5578104 (Regulator of microtubule dynamics protein 1), Aedes aegypti [Q17FF2]

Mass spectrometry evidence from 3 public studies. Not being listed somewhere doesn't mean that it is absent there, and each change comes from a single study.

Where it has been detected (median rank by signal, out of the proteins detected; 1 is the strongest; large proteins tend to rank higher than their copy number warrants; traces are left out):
* midgut; rank 830 of 2900 (1 study)
* testis (Aedes aegypti with Wolbachia pipientis); rank 1400 of 2400 (1 study)

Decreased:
* 10 mM hemin for 24 h vs untreated, in whole fourth-instar larvae of Aedes aegypti Rockefeller strain: quantified only in Larvae control (n=3)